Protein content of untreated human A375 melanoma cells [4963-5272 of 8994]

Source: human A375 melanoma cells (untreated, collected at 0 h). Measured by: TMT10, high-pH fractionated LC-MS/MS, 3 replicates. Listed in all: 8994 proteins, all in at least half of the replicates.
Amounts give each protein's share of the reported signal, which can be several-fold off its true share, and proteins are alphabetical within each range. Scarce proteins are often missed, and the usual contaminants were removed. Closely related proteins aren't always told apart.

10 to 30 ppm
Symbol	Protein
AAGAB	Alpha- and gamma-adaptin-binding protein p34
ABCB6	ATP-binding cassette sub-family B member 6
ABL1	Tyrosine-protein kinase ABL1
ACP2	Lysosomal acid phosphatase
ACP6	Lysophosphatidic acid phosphatase type 6
ACYP1	Acylphosphatase-1
AEBP2	Zinc finger protein AEBP2
AGO1	Protein argonaute-1
AGPAT3	1-acyl-sn-glycerol-3-phosphate acyltransferase gamma
AHDC1	Transcription factor Gibbin
AIF1L	Allograft inflammatory factor 1-like
ALG11	GDP-Man:Man(3)GlcNAc(2)-PP-Dol alpha-1,2-mannosyltransferase
ALG13	UDP-N-acetylglucosamine transferase subunit ALG13
ALKBH2	DNA oxidative demethylase ALKBH2
ANAPC16	Anaphase-promoting complex subunit 16
ANKRD27	Ankyrin repeat domain-containing protein 27
AP1G2	AP-1 complex subunit gamma-like 2
AP4B1	AP-4 complex subunit beta-1
APBB2	Amyloid beta precursor protein binding family B member 2
APOBEC3C	DNA dC->dU-editing enzyme APOBEC-3C
ARF5	ADP-ribosylation factor 5
ARFRP1	ADP-ribosylation factor-related protein 1
ARHGAP21	Rho GTPase-activating protein 21
ARHGEF16	Rho guanine nucleotide exchange factor 16
ARL6	ADP-ribosylation factor-like protein 6
ATP5MK	ATP synthase F(0) complex subunit k, mitochondrial
AUH	Methylglutaconyl-CoA hydratase, mitochondrial
B3GAT3	Galactosylgalactosylxylosylprotein 3-beta-glucuronosyltransferase 3
BCKDHA	2-oxoisovalerate dehydrogenase subunit alpha, mitochondrial
BDH1	D-beta-hydroxybutyrate dehydrogenase, mitochondrial
BDH2	Dehydrogenase/reductase SDR family member 6
BLOC1S1	Biogenesis of lysosome-related organelles complex 1 subunit 1
BPHL	Serine hydrolase BPHL
BRD3	Bromodomain-containing protein 3
C11orf54	Ester hydrolase C11orf54
C18orf21	UPF0711 protein C18orf21
C19orf47	Uncharacterized protein C19orf47
CAAP1	Caspase activity and apoptosis inhibitor 1
CACUL1	CDK2-associated and cullin domain-containing protein 1
CADM4	Cell adhesion molecule 4
CAPN5	Calpain-5
CARD19	Caspase recruitment domain-containing protein 19
CARNMT1	Carnosine N-methyltransferase
CBX2	Chromobox protein homolog 2
CCDC186	Coiled-coil domain-containing protein 186
CDK16	Cyclin-dependent kinase 16
CDK8	Cyclin-dependent kinase 8
CENPC	Centromere protein C
CEP43	Centrosomal protein 43
CHAC2	Glutathione-specific gamma-glutamylcyclotransferase 2
CHCHD6	MICOS complex subunit MIC25
CHD3	Chromodomain-helicase-DNA-binding protein 3
CHST14	Carbohydrate sulfotransferase 14
CHSY1	Chondroitin sulfate synthase 1
CKMT1A	Creatine kinase U-type, mitochondrial
CLCN3	H(+)/Cl(-) exchange transporter 3
CLCN7	H(+)/Cl(-) exchange transporter 7
CNNM2	Metal transporter CNNM2
CNOT6	CCR4-NOT transcription complex subunit 6
CNOT7	CCR4-NOT transcription complex subunit 7
CNOT8	CCR4-NOT transcription complex subunit 8
COMMD2	COMM domain-containing protein 2
COMMD5	COMM domain-containing protein 5
COMMD8	COMM domain-containing protein 8
CRAT	Carnitine O-acetyltransferase
CRBN	Protein cereblon
CTIF	CBP80/20-dependent translation initiation factor
DDRGK1	DDRGK domain-containing protein 1
DERL1	Derlin-1
DHRS3	Short-chain dehydrogenase/reductase 3
DMXL2	DmX-like protein 2
DNAAF2	Protein kintoun
DROSHA	Ribonuclease 3
DSTYK	Dual serine/threonine and tyrosine protein kinase
DTWD1	tRNA-uridine aminocarboxypropyltransferase 1
DUSP23	Dual specificity protein phosphatase 23
EAF1	ELL-associated factor 1
ECSIT	Evolutionarily conserved signaling intermediate in Toll pathway, mitochondrial
EFHD1	EF-hand domain-containing protein D1
ELMOD2	ELMO domain-containing protein 2
EMSY	BRCA2-interacting transcriptional repressor EMSY
EPHB2	Ephrin type-B receptor 2
ERBB2	Receptor tyrosine-protein kinase erbB-2
ERCC6	DNA excision repair protein ERCC-6
EREG	Proepiregulin
ERGIC2	Endoplasmic reticulum-Golgi intermediate compartment protein 2
EXO1	Exonuclease 1
FAM120B	Constitutive coactivator of peroxisome proliferator-activated receptor gamma
FAM83H	Protein FAM83H
FAS	Tumor necrosis factor receptor superfamily member 6
FBXL6	F-box/LRR-repeat protein 6
FBXW5	F-box/WD repeat-containing protein 5
FCF1	rRNA-processing protein FCF1 homolog
FER	Tyrosine-protein kinase Fer
FHL3	Four and a half LIM domains protein 3
FIRRM	FIGNL1-interacting regulator of recombination and mitosis
FMN1	Formin-1
FNBP1L	Formin-binding protein 1-like
FPGS	Folylpolyglutamate synthase, mitochondrial
GAMT	Guanidinoacetate N-methyltransferase
GDPD1	Lysophospholipase D GDPD1
GEMIN6	Gem-associated protein 6
GGCX	Vitamin K-dependent gamma-carboxylase
GM2A	Ganglioside GM2 activator
GNAO1	Guanine nucleotide-binding protein G(o) subunit alpha
GON4L	GON-4-like protein
GORAB	RAB6-interacting golgin
GPAT4	Glycerol-3-phosphate acyltransferase 4
GPATCH2	G patch domain-containing protein 2
GSTZ1	Maleylacetoacetate isomerase
GTF2H3	General transcription factor IIH subunit 3
GTSE1	G2 and S phase-expressed protein 1
GUF1	Translation factor GUF1, mitochondrial
GUSB	Beta-glucuronidase
H7C417	CRAL-TRIO domain-containing protein
HAX1	HCLS1-associated protein X-1
HEBP2	Heme-binding protein 2
HJURP	Holliday junction recognition protein
HMOX1	Heme oxygenase 1
HPS6	BLOC-2 complex member HPS6
HUS1	Checkpoint protein HUS1
ICE2	Little elongation complex subunit 2
IFRD2	Interferon-related developmental regulator 2
IFT172	Intraflagellar transport protein 172 homolog
IFT88	Intraflagellar transport protein 88 homolog
IL18	Interleukin-18
KDM5A	Lysine-specific demethylase 5A
KDM6A	Lysine-specific demethylase 6A
KHNYN	Protein KHNYN
KIAA0753	Protein moonraker
KIAA2013	Uncharacterized protein KIAA2013
KIFC3	Kinesin-like protein KIFC3
KLHL11	Kelch-like protein 11
KLKB1	Plasma kallikrein
L3HYPDH	Trans-3-hydroxy-L-proline dehydratase
LAMA3	Laminin subunit alpha-3
LAMA5	Laminin subunit alpha-5
LAMB2	Laminin subunit beta-2
LAMTOR3	Ragulator complex protein LAMTOR3
LATS1	Serine/threonine-protein kinase LATS1
LCOR	Ligand-dependent corepressor
LENG8	Leukocyte receptor cluster member 8
LIN9	Protein lin-9 homolog
LONP2	Lon protease homolog 2, peroxisomal
LPCAT4	Lysophospholipid acyltransferase LPCAT4
LRRC8C	Volume-regulated anion channel subunit LRRC8C
MAPKAPK3	MAP kinase-activated protein kinase 3
MARF1	Meiosis regulator and mRNA stability factor 1
MARK3	MAP/microtubule affinity-regulating kinase 3
MASTL	Serine/threonine-protein kinase greatwall
MAX	Protein max
MCM10	Protein MCM10 homolog
MED13	Mediator of RNA polymerase II transcription subunit 13
MELK	Maternal embryonic leucine zipper kinase
METTL26	Methyltransferase-like 26
MFF	Mitochondrial fission factor
MGAT1	Alpha-1,3-mannosyl-glycoprotein 2-beta-N-acetylglucosaminyltransferase
MICU2	Calcium uptake protein 2, mitochondrial
MINDY3	Ubiquitin carboxyl-terminal hydrolase MINDY-3
MIS18BP1	Mis18-binding protein 1
MMS22L	Protein MMS22-like
MOB2	MOB kinase activator 2
MRPL21	Large ribosomal subunit protein bL21m
MRPL41	Large ribosomal subunit protein mL41
MRPL51	Large ribosomal subunit protein mL51
MRPS33	Small ribosomal subunit protein mS33
MSRA	Mitochondrial peptide methionine sulfoxide reductase
MTF2	Metal-response element-binding transcription factor 2
MTHFD2L	Bifunctional methylenetetrahydrofolate dehydrogenase/cyclohydrolase 2, mitochondrial
MTO1	5-taurinomethyluridine-[tRNA] synthase subunit MTO1, mitochondrial
MTUS1	Microtubule-associated tumor suppressor 1
MVK	Mevalonate kinase
NAA20	N-alpha-acetyltransferase 20
NAA30	N-alpha-acetyltransferase 30
NADK2	NAD kinase 2, mitochondrial
NAXD	ATP-dependent (S)-NAD(P)H-hydrate dehydratase
NCK2	Cytoplasmic protein NCK2
NCKIPSD	NCK-interacting protein with SH3 domain
NCOA2	Nuclear receptor coactivator 2
NCS1	Neuronal calcium sensor 1
NDUFAF5	Arginine-hydroxylase NDUFAF5, mitochondrial
NDUFS7	NADH dehydrogenase [ubiquinone] iron-sulfur protein 7, mitochondrial
NEGR1	Neuronal growth regulator 1
NEU1	Sialidase-1
NEURL4	Neuralized-like protein 4
NFATC2IP	NFATC2-interacting protein
NFIX	Nuclear factor 1 X-type
NIPSNAP3A	Protein NipSnap homolog 3A
NRF1	Nuclear respiratory factor 1
NSMAF	Protein FAN
NXN	Nucleoredoxin
NXT2	NTF2-related export protein 2
OPLAH	5-oxoprolinase
OXNAD1	Oxidoreductase NAD-binding domain-containing protein 1
PAFAH2	Platelet-activating factor acetylhydrolase 2, cytoplasmic
PAGE2/PAGE2B	P antigen family member 2
PALD1	Paladin
PAN2	PAN2-PAN3 deadenylation complex catalytic subunit PAN2
PARS2	Probable proline--tRNA ligase, mitochondrial
PASK	PAS domain-containing serine/threonine-protein kinase
PAXX	Protein PAXX
PCYOX1L	Prenylcysteine oxidase 1-like
PDLIM3	PDZ and LIM domain protein 3
PEX11B	Peroxisomal membrane protein 11B
PHKG2	Phosphorylase b kinase gamma catalytic chain, liver/testis isoform
PHLDA3	Pleckstrin homology-like domain family A member 3
PIAS1	E3 SUMO-protein ligase PIAS1
PINX1	PIN2/TERF1-interacting telomerase inhibitor 1
PLCG2	1-phosphatidylinositol 4,5-bisphosphate phosphodiesterase gamma-2
PNMA8A	Paraneoplastic antigen-like protein 8A
POC5	Centrosomal protein POC5
POGLUT1	Protein O-glucosyltransferase 1
POLG	DNA polymerase subunit gamma-1
POLG2	DNA polymerase subunit gamma-2
POLR2J/POLR2J3	DNA-directed RNA polymerase II subunit RPB11-a
POLR2M	DNA-directed RNA polymerase II subunit GRINL1A
PPP1R12C	Protein phosphatase 1 regulatory subunit 12C
PRMT7	Protein arginine N-methyltransferase 7
PSMG3	Proteasome assembly chaperone 3
PSTPIP2	Proline-serine-threonine phosphatase-interacting protein 2
PTAR1	Protein prenyltransferase alpha subunit repeat-containing protein 1
PTBP2	Polypyrimidine tract-binding protein 2
PTGR2	Prostaglandin reductase 2
PTPRA	Receptor-type tyrosine-protein phosphatase alpha
PUS7L	Pseudouridylate synthase PUS7L
RAB24	Ras-related protein Rab-24
RAB9A	Ras-related protein Rab-9A
RBM33	RNA-binding protein 33
RBSN	Rabenosyn-5
RBX1	E3 ubiquitin-protein ligase RBX1
RDH10	Retinol dehydrogenase 10
RECQL4	ATP-dependent DNA helicase Q4
RNF126	E3 ubiquitin-protein ligase RNF126
RPL36A	Large ribosomal subunit protein eL42
RPP25L	Ribonuclease P protein subunit p25-like protein
SAP130	Histone deacetylase complex subunit SAP130
SCAMP4	Secretory carrier-associated membrane protein 4
SEC14L1	SEC14-like protein 1
SENP1	Sentrin-specific protease 1
SERINC3	Serine incorporator 3
SH3RF1	E3 ubiquitin-protein ligase SH3RF1
SIK3	Serine/threonine-protein kinase SIK3
SKA3	Spindle and kinetochore-associated protein 3
SLC30A5	Proton-coupled zinc antiporter SLC30A5
SLC35B2	Adenosine 3'-phospho 5'-phosphosulfate transporter 1
SLC35E1	Solute carrier family 35 member E1
SLC43A3	Equilibrative nucleobase transporter 1
SNAP29	Synaptosomal-associated protein 29
SP110	Sp110 nuclear body protein
SPIN1	Spindlin-1
SPINDOC	Spindlin interactor and repressor of chromatin-binding protein
SREBF1	Sterol regulatory element-binding protein 1
SRGAP1	SLIT-ROBO Rho GTPase-activating protein 1
STARD7	StAR-related lipid transfer protein 7, mitochondrial
STBD1	Starch-binding domain-containing protein 1
STX10	Syntaxin-10
SUPT4H1	Transcription elongation factor SPT4
SURF2	Surfeit locus protein 2
SYT1	Synaptotagmin-1
SYTL5	Synaptotagmin-like protein 5
TAF12	Transcription initiation factor TFIID subunit 12
TAF1B	TATA box-binding protein-associated factor RNA polymerase I subunit B
TAF6L	TAF6-like RNA polymerase II p300/CBP-associated factor-associated factor 65 kDa subunit 6L
TARBP1	tRNA (guanosine(18)-2'-O)-methyltransferase TARBP1
TBC1D2	TBC1 domain family member 2A
TBC1D8	TBC1 domain family member 8
TBPL1	TATA box-binding protein-like 1
TEFM	Transcription elongation factor, mitochondrial
TIMM23/TIMM23B	Mitochondrial import inner membrane translocase subunit Tim23
TIMP1	Metalloproteinase inhibitor 1
TMEM167B	Protein kish-B
TMEM205	Transmembrane protein 205
TOR3A	Torsin-3A
TRABD	TraB domain-containing protein
TRAPPC13	Trafficking protein particle complex subunit 13
TRIM4	E3 ubiquitin-protein ligase TRIM4
TRIM56	E3 ubiquitin-protein ligase TRIM56
TRPV4	Transient receptor potential cation channel subfamily V member 4
TRUB2	Pseudouridylate synthase TRUB2, mitochondrial
TTC17	Tetratricopeptide repeat protein 17
TTC38	Tetratricopeptide repeat protein 38
TTC39C	Tetratricopeptide repeat protein 39C
TUBB4A	Tubulin beta-4A chain
TUBB8	Tubulin beta-8 chain
TVP23C/TVP23B	Golgi apparatus membrane protein TVP23 homolog C
UAP1L1	UDP-N-acetylhexosamine pyrophosphorylase-like protein 1
VAMP5	Vesicle-associated membrane protein 5
VCAN	Versican core protein
VKORC1L1	Vitamin K epoxide reductase complex subunit 1-like protein 1
VPS13D	Intermembrane lipid transfer protein VPS13D
VPS26C	Vacuolar protein sorting-associated protein 26C
VPS8	Vacuolar protein sorting-associated protein 8 homolog
WARS2	Tryptophan--tRNA ligase, mitochondrial
WDR35	WD repeat-containing protein 35
WDR7	WD repeat-containing protein 7
WDR89	WD repeat-containing protein 89
WRAP73	WD repeat-containing protein WRAP73
XPA	DNA repair protein complementing XP-A cells
XPNPEP3	Xaa-Pro aminopeptidase 3
YEATS2	YEATS domain-containing protein 2
ZC3H6	Zinc finger CCCH domain-containing protein 6
ZC3H8	Zinc finger CCCH domain-containing protein 8
ZDHHC20	Palmitoyltransferase ZDHHC20
ZDHHC5	Palmitoyltransferase ZDHHC5
ZNF316	Zinc finger protein 316
ZNF385A	Zinc finger protein 385A
ZNF507	Zinc finger protein 507
ZNF512B	Zinc finger protein 512B
ZNF644	Zinc finger protein 644
ZNF706	Zinc finger protein 706